## Proteins co-purifying with myc-tagged mtTF1 from mitochondria of procyclic Trypanosoma brucei

mtTF1 (Tb927.6.4510) is a kinetoplastid-specific protein that forms a complex with the mitochondrial RNA polymerase and is needed for mitochondrial gene expression and maxicircle kDNA replication. Procyclic-form trypanosomes carrying a tetracycline-inducible myc-tagged mtTF1 were either induced or left uninduced. Mitochondria-enriched fractions were then prepared by digitonin extraction and lysed with digitonin, DNase and RNase, and the tagged protein was captured on anti-Myc beads. Uninduced cells, which lack the tagged bait, serve as the background control.

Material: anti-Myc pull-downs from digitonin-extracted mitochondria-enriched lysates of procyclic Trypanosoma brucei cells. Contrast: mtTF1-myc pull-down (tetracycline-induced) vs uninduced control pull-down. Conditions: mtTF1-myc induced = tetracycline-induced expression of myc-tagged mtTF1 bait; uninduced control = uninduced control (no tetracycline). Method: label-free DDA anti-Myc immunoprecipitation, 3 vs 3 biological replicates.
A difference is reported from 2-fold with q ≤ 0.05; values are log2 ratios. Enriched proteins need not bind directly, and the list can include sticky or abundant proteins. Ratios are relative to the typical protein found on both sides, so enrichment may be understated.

Of 966 proteins compared, 15 were enriched.

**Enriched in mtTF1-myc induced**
gene	name	log2 ratio
Tb927.10.2640		+2.1
Tb927.11.10960		+1.5
Tb11.0560	IFT80/172/WDR35 TPR domain-containing protein	+1.4
Tb927.3.5090		+1.1

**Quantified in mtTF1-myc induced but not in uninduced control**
gene	protein name	replicates detected
Tb927.6.4510		3/3
Tb927.11.5780		3/3
Tb927.3.2600		3/3
Tb927.3.5550	Intraflagellar transport protein 27 homolog	3/3
Tb927.3.4330		3/3
Tb927.10.9570		3/3
PIF8	ATP-dependent DNA helicase-like PIF8	3/3
Tb927.3.4700		3/3
Tb927.7.5260		3/3
Tb927.8.5560		3/3
Tb927.10.15760		3/3

The mitochondrial RNA polymerase (Tb927.11.5780) was detected only alongside the bait, which fits a stable polymerase–mtTF1 complex that survives nuclease treatment. The DNA helicase PIF8, a kDNA-associated protein, also co-purifies. The intraflagellar transport proteins in the list are not expected in the mitochondrion and may be nonspecific binders from the crude digitonin fraction.